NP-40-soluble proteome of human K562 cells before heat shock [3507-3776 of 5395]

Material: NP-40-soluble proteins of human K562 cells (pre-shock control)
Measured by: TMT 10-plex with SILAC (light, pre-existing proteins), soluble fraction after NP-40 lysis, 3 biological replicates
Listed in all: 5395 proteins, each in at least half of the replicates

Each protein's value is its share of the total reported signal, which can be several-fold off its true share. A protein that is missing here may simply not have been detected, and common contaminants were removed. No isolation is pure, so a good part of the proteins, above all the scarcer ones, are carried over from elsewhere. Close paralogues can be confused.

3507. BAG5 [Q9UL15] | 40 ppm
3508. WDR45B [I3L3A5] | 40 ppm
3509. CYBC1 [Q9BQA9] | 40 ppm, annotated in: endoplasmic reticulum
3510. RAB12 [Q6IQ22] | 40 ppm, annotated in: recycling endosome membrane and lysosome
3511. LRCH4 [O75427] | 40 ppm, annotated in: cell membrane
3512. PFDN4 [Q9NQP4] | 40 ppm, annotated in: nucleus and cytoplasm
3513. GEMIN8 [Q9NWZ8] | 40 ppm, annotated in: nucleus and gem
3514. STRIP1 [Q5VSL9] | 40 ppm, annotated in: cytoplasm
3515. CEP131 [Q9UPN4] | 40 ppm, annotated in: cytoplasm and cytoskeleton
3516. PIGT [Q969N2] | 40 ppm, annotated in: endoplasmic reticulum
3517. LGALS8 [F6V2D4] | 40 ppm
3518. LYRM4 [Q9HD34] | 40 ppm, annotated in: mitochondrion and nucleus
3519. NDUFA13 [B4DEZ3] | 40 ppm
3520. DSG2 [Q14126] | 40 ppm, annotated in: cell membrane and cell junction
3521. COG6 [Q9Y2V7] | 40 ppm, annotated in: Golgi
3522. MICOS13 [A0A140TA84] | 40 ppm
3523. MED12 [Q93074] | 40 ppm, annotated in: nucleus
3524. PUM2 [A0A0A0MR59] | 40 ppm
3525. CLSPN [E7ESG2] | 40 ppm
3526. NHERF2 [Q15599] | 40 ppm, annotated in: endomembrane system and nucleus
3527. INF2 [Q27J81] | 40 ppm, annotated in: cytoplasm and perinuclear region
3528. DCTN4 [Q9UJW0] | 40 ppm, annotated in: cytoplasm and cytoskeleton
3529. RFX1 [P22670] | 40 ppm, annotated in: nucleus
3530. MCAM [P43121] | 40 ppm, annotated in: membrane
3531. YTHDC1 [J3QR07] | 40 ppm
3532. USP32 [K7EQL6] | 40 ppm
3533. TRMT11 [K7ENP1] | 39 ppm
3534. CPAP [Q9HC77] | 39 ppm, annotated in: cytoplasm and cytoskeleton
3535. LEO1 [Q8WVC0] | 39 ppm, annotated in: nucleus
3536. GNA13 [Q14344] | 39 ppm, annotated in: cell membrane and melanosome
3537. AFG2B [Q9BVQ7] | 39 ppm, annotated in: cytoplasm and cytoskeleton
3538. CIAO2A [Q9H5X1] | 39 ppm, annotated in: cytoplasm
3539. PLEKHF1 [Q96S99] | 39 ppm, annotated in: nucleus and cytoplasm
3540. SCAMP1 [O15126] | 39 ppm, annotated in: Golgi and recycling endosome membrane
3541. CHMP4B [Q9H444] | 39 ppm, annotated in: cytoplasm and cytosol
3542. QRICH1 [Q2TAL8] | 39 ppm, annotated in: nucleus and cytoplasm
3543. AGTRAP [Q6RW13] | 39 ppm, annotated in: endoplasmic reticulum and Golgi
3544. COMMD9 [Q9P000] | 39 ppm, annotated in: nucleus and cytoplasmic vesicle
3545. AIFM2 [Q9BRQ8] | 39 ppm, annotated in: lipid droplet and cell membrane
3546. PDCL [Q13371] | 39 ppm, annotated in: cell projection and cilium
3547. RABGEF1 [E9PFK9] | 39 ppm
3548. SMYD2 [Q9NRG4] | 39 ppm, annotated in: cytoplasm and cytosol
3549. KSR1 [A0A0A0MQW1] | 39 ppm
3550. PTGR3 [Q8N4Q0] | 39 ppm, annotated in: peroxisome
3551. NFYC [E9PI99] | 39 ppm
3552. TMED4 [Q7Z7H5] | 39 ppm, annotated in: endoplasmic reticulum
3553. MAPK9 [P45984] | 39 ppm, annotated in: cytoplasm and nucleus
3554. TAF7 [Q15545] | 39 ppm, annotated in: nucleus
3555. CISD3 [P0C7P0] | 39 ppm, annotated in: mitochondrion
3556. SMG9 [Q9H0W8] | 39 ppm
3557. FAM83D [A0A087WXK8] | 39 ppm
3558. PPP2R5E [Q16537] | 39 ppm, annotated in: cytoplasm
3559. DHRS4 [Q9BTZ2] | 39 ppm, annotated in: peroxisome and nucleus
3560. YTHDF3 [A0A087X0Q1] | 39 ppm
3561. NF1 [P21359] | 39 ppm, annotated in: nucleus and nucleolus
3562. GEMIN7 [Q9H840] | 39 ppm, annotated in: nucleus and nucleoplasm
3563. VPS72 [Q15906] | 39 ppm, annotated in: nucleus
3564. CTSL [P07711] | 39 ppm, annotated in: lysosome and apical cell membrane
3565. KLC4 [Q9NSK0] | 39 ppm, annotated in: cytoplasm and cytoskeleton
3566. SURF4 [O15260] | 39 ppm, annotated in: endoplasmic reticulum and Golgi
3567. NUDT12 [Q9BQG2] | 39 ppm, annotated in: cytoplasm and peroxisome
3568. EIF4EBP1 [Q13541] | 39 ppm, annotated in: cytoplasm and nucleus
3569. PAXIP1 [Q6ZW49] | 39 ppm, annotated in: nucleus and chromosome
3570. SETD1A [O15047] | 38 ppm, annotated in: nucleus and chromosome
3571. TMEM41A [F8WDE2] | 38 ppm
3572. MBTD1 [Q05BQ5] | 38 ppm, annotated in: nucleus and chromosome
3573. HEATR6 [A0A087WXZ7] | 38 ppm
3574. KIAA2013 [Q8IYS2] | 38 ppm, annotated in: membrane
3575. VRK3 [Q8IV63] | 38 ppm, annotated in: nucleus and cytoplasm
3576. CNOT11 [Q9UKZ1] | 38 ppm, annotated in: cytoplasm and nucleus
3577. PTTG1IP [A8MXQ1] | 38 ppm
3578. PTRHD1 [Q6GMV3] | 38 ppm
3579. ARFGEF2 [Q9Y6D5] | 38 ppm, annotated in: cytoplasm and membrane
3580. VPS39 [Q96JC1] | 38 ppm, annotated in: cytoplasm and lysosome
3581. SLC30A1 [Q9Y6M5] | 38 ppm, annotated in: cell membrane and basolateral cell membrane
3582. A0A0B4J2A0, Sedoheptulokinase | 38 ppm
3583. UBE2T [Q9NPD8] | 38 ppm, annotated in: nucleus
3584. LPCAT2 [Q7L5N7] | 38 ppm, annotated in: endoplasmic reticulum and Golgi
3585. ABHD12 [Q8N2K0] | 38 ppm, annotated in: endoplasmic reticulum
3586. NDUFA5 [A0A087X1G1] | 38 ppm
3587. AMFR [Q9UKV5] | 38 ppm, annotated in: endoplasmic reticulum
3588. SHROOM1 [A6NN40] | 38 ppm
3589. FMNL1 [O95466] | 38 ppm, annotated in: cytoplasm and cell membrane
3590. INTS9 [Q9NV88] | 38 ppm, annotated in: nucleus and cytoplasm
3591. KDM1B [H0Y6H0] | 38 ppm
3592. RPS6KB1 [P23443] | 38 ppm, annotated in: synapse and synaptosome
3593. POGLUT2 [Q6UW63] | 38 ppm, annotated in: endoplasmic reticulum
3594. FAM91A1 [E7ER68] | 38 ppm
3595. CNST [Q6PJW8] | 38 ppm, annotated in: cell membrane and Golgi
3596. CLASRP [Q8N2M8] | 38 ppm, annotated in: nucleus
3597. RAD23A [P54725] | 38 ppm, annotated in: nucleus
3598. HDDC2 [Q7Z4H3] | 38 ppm
3599. POFUT2 [Q9Y2G5] | 38 ppm, annotated in: endoplasmic reticulum and Golgi
3600. SNRPE [P62304] | 38 ppm, annotated in: cytoplasm and cytosol
3601. PRRC2B [Q5JSZ5] | 38 ppm
3602. FAM98A [E9PH82] | 38 ppm
3603. NUDT3 [O95989] | 38 ppm, annotated in: cytoplasm and nucleus
3604. DDRGK1 [Q96HY6] | 38 ppm, annotated in: endoplasmic reticulum
3605. PRPF39 [Q86UA1] | 38 ppm, annotated in: nucleus
3606. TGS1 [Q96RS0] | 38 ppm, annotated in: cytoplasm and nucleus
3607. SAP30BP [J3QQJ0] | 38 ppm
3608. CPSF4 [O95639] | 38 ppm, annotated in: nucleus
3609. MOB2 [A0A087WVS8] | 38 ppm
3610. IBA57 [Q5T440] | 38 ppm, annotated in: mitochondrion
3611. BUB1 [O43683] | 37 ppm, annotated in: nucleus and chromosome
3612. H0YGT0, Low affinity immunoglobulin gamma Fc region receptor II-c | 37 ppm
3613. ABHD10 [Q9NUJ1] | 37 ppm, annotated in: mitochondrion
3614. LDHAL6A [A0A087WUM2] | 37 ppm
3615. CBL [A0A0U1RQX8] | 37 ppm
3616. TPP1 [O14773] | 37 ppm, annotated in: lysosome and melanosome
3617. POP5 [Q969H6] | 37 ppm, annotated in: nucleus and nucleolus
3618. NFATC2IP [Q8NCF5] | 37 ppm, annotated in: nucleus and cytoplasm
3619. FPGT [O14772] | 37 ppm, annotated in: cytoplasm
3620. CTSS [P25774] | 37 ppm, annotated in: lysosome and secreted
3621. PSMG3 [Q9BT73] | 37 ppm
3622. RPP38 [P78345] | 37 ppm, annotated in: nucleus and nucleolus
3623. CALCOCO2 [D6REB0] | 37 ppm
3624. SEPHS2 [J3KR58] | 37 ppm
3625. SLC38A1 [F8VX04] | 37 ppm
3626. NDUFV2 [E7EPT4] | 37 ppm
3627. IPO13 [O94829] | 37 ppm, annotated in: cytoplasm and nucleus
3628. CDK4 [F8VTV8] | 37 ppm
3629. NDUFAF2 [Q8N183] | 37 ppm, annotated in: mitochondrion
3630. DOHH [Q9BU89] | 37 ppm
3631. BAZ2A [F8VU39] | 37 ppm
3632. FBXO30 [Q8TB52] | 37 ppm
3633. SDSL [Q96GA7] | 37 ppm
3634. GTF2H1 [P32780] | 37 ppm, annotated in: nucleus
3635. MORF4L1 [B3KTM8] | 37 ppm
3636. TRIR [Q9BQ61] | 37 ppm
3637. STRN3 [Q13033] | 37 ppm, annotated in: cytoplasm and membrane
3638. MRPL50 [Q8N5N7] | 37 ppm, annotated in: mitochondrion
3639. TRIM4 [H7C0Q6] | 37 ppm
3640. KIF22 [H3BRB3] | 37 ppm
3641. GTPBP2 [Q9BX10] | 37 ppm
3642. PAK1IP1 [Q9NWT1] | 37 ppm, annotated in: nucleus and nucleolus
3643. ZNF687 [Q8N1G0] | 37 ppm, annotated in: cytoplasm and nucleus
3644. ZFPL1 [O95159] | 37 ppm, annotated in: Golgi
3645. SCO1 [J3QL56] | 36 ppm
3646. COX15 [Q7KZN9] | 36 ppm, annotated in: mitochondrion
3647. RAI14 [Q9P0K7] | 36 ppm, annotated in: cytoplasm and cytoskeleton
3648. SPECC1L [F8WAN1] | 36 ppm
3649. STXBP4 [B5MCT9] | 36 ppm
3650. TNFRSF8 [P28908] | 36 ppm, annotated in: cell membrane and cytoplasm
3651. ETHE1 [M0QXB5] | 36 ppm
3652. STRN4 [F5GYK2] | 36 ppm
3653. DNAJC16 [Q9Y2G8] | 36 ppm, annotated in: endoplasmic reticulum
3654. ALG1 [Q9BT22] | 36 ppm, annotated in: endoplasmic reticulum
3655. FAR1 [Q8WVX9] | 36 ppm, annotated in: peroxisome
3656. SMAD3 [P84022] | 36 ppm, annotated in: cytoplasm and nucleus
3657. BCL2L1 [Q07817] | 36 ppm, annotated in: mitochondrion and cytoplasmic vesicle
3658. NFKB2 [Q00653] | 36 ppm, annotated in: nucleus and cytoplasm
3659. FBXO22 [Q8NEZ5] | 36 ppm, annotated in: cytoplasm and nucleus
3660. SASS6 [Q6UVJ0] | 36 ppm, annotated in: cytoplasm and cytoskeleton
3661. UQCR10 [Q9UDW1] | 36 ppm, annotated in: mitochondrion
3662. DNA2 [P51530] | 36 ppm, annotated in: nucleus and mitochondrion
3663. NME3 [Q13232] | 36 ppm, annotated in: mitochondrion and cytoplasm
3664. TSEN34 [A0A024R4N9] | 36 ppm
3665. ANTXR2 [A0A0C4DG84] | 36 ppm
3666. HERC4 [Q5GLZ8] | 36 ppm, annotated in: cytoplasm and cytosol
3667. ARL3 [P36405] | 36 ppm, annotated in: Golgi and cytoplasm
3668. ARID2 [Q68CP9] | 36 ppm, annotated in: nucleus
3669. NDUFA2 [O43678] | 36 ppm, annotated in: mitochondrion
3670. BLM [H0YNU5] | 36 ppm
3671. SCAMP4 [Q969E2] | 36 ppm, annotated in: membrane
3672. RNASEL [Q05823] | 36 ppm, annotated in: cytoplasm and mitochondrion
3673. MRPL16 [Q9NX20] | 36 ppm, annotated in: mitochondrion
3674. XXYLT1 [Q8NBI6] | 36 ppm, annotated in: endoplasmic reticulum
3675. RECQL5 [O94762] | 36 ppm, annotated in: nucleus and nucleoplasm
3676. MGA [H3BP52] | 36 ppm
3677. SLC6A6 [A0A087WY96] | 36 ppm
3678. ANKZF1 [Q9H8Y5] | 36 ppm, annotated in: cytoplasm
3679. PPIL3 [B8ZZ77] | 36 ppm
3680. KATNB1 [Q9BVA0] | 36 ppm, annotated in: cytoplasm and cytoskeleton
3681. TRAPPC13 [A5PLN9] | 36 ppm
3682. AP3S1 [Q92572] | 36 ppm, annotated in: Golgi and cytoplasmic vesicle membrane
3683. SNRPC [A0A0A0MRR7] | 36 ppm
3684. RABL3 [Q5HYI8] | 36 ppm
3685. GLA [P06280] | 35 ppm, annotated in: lysosome
3686. NOP9 [Q86U38] | 35 ppm
3687. ZNF451 [E9PH99] | 35 ppm
3688. RABIF [P47224] | 35 ppm
3689. POLR2K [P53803] | 35 ppm, annotated in: nucleus and nucleolus
3690. RHOT1 [Q8IXI2] | 35 ppm, annotated in: mitochondrion
3691. GTPBP3 [Q969Y2] | 35 ppm, annotated in: mitochondrion and cytoplasm
3692. PKN2 [Q16513] | 35 ppm, annotated in: cytoplasm and nucleus
3693. STX7 [O15400] | 35 ppm, annotated in: early endosome membrane
3694. DOLPP1 [A0A0A6YYB0] | 35 ppm
3695. UNC119B [A6NIH7] | 35 ppm, annotated in: cell projection and cilium
3696. UBE2H [C9JZY6] | 35 ppm
3697. ISCA1 [Q9BUE6] | 35 ppm, annotated in: mitochondrion
3698. MRPS6 [P82932] | 35 ppm, annotated in: mitochondrion
3699. RDH14 [Q9HBH5] | 35 ppm
3700. COX6B1 [K7EQD3] | 35 ppm
3701. HOMER1 [Q86YM7] | 35 ppm, annotated in: cytoplasm and postsynaptic density
3702. ERMP1 [E7ER77] | 35 ppm
3703. PEX14 [O75381] | 35 ppm, annotated in: peroxisome
3704. CHURC1 [Q8WUH1] | 35 ppm
3705. CWF19L2 [H7C3G7] | 35 ppm
3706. TMEM160 [Q9NX00] | 35 ppm, annotated in: mitochondrion
3707. SGF29 [Q96ES7] | 35 ppm, annotated in: nucleus
3708. LRSAM1 [Q6UWE0] | 35 ppm, annotated in: cytoplasm
3709. UQCRQ [O14949] | 35 ppm, annotated in: mitochondrion
3710. BOLA2 [Q9H3K6] | 35 ppm, annotated in: cytoplasm and nucleus
3711. HPCAL1 [P37235] | 35 ppm, annotated in: membrane
3712. PFDN5 [Q99471] | 35 ppm, annotated in: nucleus and cytoplasm
3713. COL6A1 [A0A087X0S5] | 35 ppm
3714. NFYA [P23511] | 35 ppm, annotated in: nucleus
3715. AAR2 [A2A2Q9] | 35 ppm
3716. SLC5A6 [Q9Y289] | 35 ppm, annotated in: cell membrane and apical cell membrane
3717. TRIM11 [Q96F44] | 35 ppm, annotated in: cytoplasm and nucleus
3718. THNSL1 [Q8IYQ7] | 35 ppm
3719. EXOSC5 [M0R050] | 35 ppm
3720. SPTBN2 [O15020] | 35 ppm, annotated in: cytoplasm and cytoskeleton
3721. WDFY1 [Q8IWB7] | 35 ppm, annotated in: early endosome
3722. AFM [P43652] | 35 ppm, annotated in: secreted
3723. SLC15A4 [H7BYB7] | 35 ppm
3724. MVB12A [E9PLL0] | 35 ppm
3725. HECTD3 [Q5T447] | 34 ppm, annotated in: cytoplasm and perinuclear region
3726. TDP2 [O95551] | 34 ppm, annotated in: nucleus and pml body
3727. RRP1B [Q14684] | 34 ppm, annotated in: nucleus and nucleolus
3728. JMJD1C [Q15652] | 34 ppm, annotated in: nucleus
3729. ANPEP [P15144] | 34 ppm, annotated in: cell membrane
3730. NDRG3 [Q5TH30] | 34 ppm
3731. PI4KB [A0A0B4J1S8] | 34 ppm
3732. GNL3 [Q9BVP2] | 34 ppm, annotated in: nucleus and nucleolus
3733. GDPD1 [J3QQN7] | 34 ppm
3734. PHACTR4 [Q8IZ21] | 34 ppm, annotated in: cytoplasm and cell projection
3735. DHPS [P49366] | 34 ppm
3736. TAF6 [J3KR72] | 34 ppm
3737. TOP3A [Q13472] | 34 ppm, annotated in: mitochondrion
3738. TSEN2 [Q8NCE0] | 34 ppm, annotated in: nucleus and nucleolus
3739. GPN1 [Q9HCN4] | 34 ppm, annotated in: cytoplasm and nucleus
3740. BRD2 [A0A0G2JK44] | 34 ppm
3741. SIPA1L2 [Q9P2F8] | 34 ppm
3742. GPAT4 [Q86UL3] | 34 ppm, annotated in: endoplasmic reticulum
3743. ZNF143 [E7EN86] | 34 ppm
3744. NCOR2 [C9J0Q5] | 34 ppm
3745. RCL1 [Q5VZU2] | 34 ppm
3746. VPS37A [Q8NEZ2] | 34 ppm, annotated in: late endosome membrane and nucleus
3747. TAMM41 [Q96BW9] | 34 ppm, annotated in: mitochondrion
3748. ARL6IP4 [Q66PJ3] | 34 ppm, annotated in: nucleus and nucleolus
3749. HMCES [D6R9T3] | 34 ppm
3750. RIOX2 [Q8IUF8] | 34 ppm, annotated in: nucleus and nucleolus
3751. MAGEA1 [P43355] | 34 ppm, annotated in: cytoplasm and nucleus
3752. SOS1 [G5E9C8] | 34 ppm
3753. C1orf52 [Q8N6N3] | 34 ppm
3754. MRPS16 [Q9Y3D3] | 34 ppm, annotated in: mitochondrion
3755. COMTD1 [Q86VU5] | 34 ppm, annotated in: membrane
3756. RNF169 [Q8NCN4] | 34 ppm, annotated in: chromosome and nucleus
3757. ATP5MK [Q96IX5] | 33 ppm, annotated in: mitochondrion
3758. FPGS [Q05932] | 33 ppm, annotated in: mitochondrion and cytoplasm
3759. NEDD1 [Q8NHV4] | 33 ppm, annotated in: cytoplasm and cytoskeleton
3760. KMT2C [Q8NEZ4] | 33 ppm, annotated in: nucleus
3761. ATP7A [Q04656] | 33 ppm, annotated in: Golgi and cell membrane
3762. MCUR1 [Q96AQ8] | 33 ppm, annotated in: mitochondrion
3763. RASSF5 [Q8TEK8] | 33 ppm
3764. ATG5 [Q9H1Y0] | 33 ppm, annotated in: cytoplasm and preautophagosomal structure membrane
3765. RNF181 [Q9P0P0] | 33 ppm
3766. ALDH6A1 [Q02252] | 33 ppm, annotated in: mitochondrion
3767. WASL [O00401] | 33 ppm, annotated in: cytoplasm and cytoskeleton
3768. FCHO2 [Q0JRZ9] | 33 ppm, annotated in: membrane and clathrin-coated pit
3769. LSM8 [O95777] | 33 ppm, annotated in: nucleus
3770. CDC42EP1 [Q00587] | 33 ppm, annotated in: endomembrane system and cytoplasm
3771. C6orf47 [O95873] | 33 ppm
3772. RLF [Q13129] | 33 ppm, annotated in: nucleus
3773. RFT1 [C9JP01] | 33 ppm
3774. CIAO1 [O76071] | 33 ppm, annotated in: cytoplasm
3775. ENO2 [P09104] | 33 ppm, annotated in: cytoplasm and cell membrane
3776. CARD9 [Q9H257] | 33 ppm, annotated in: cytoplasm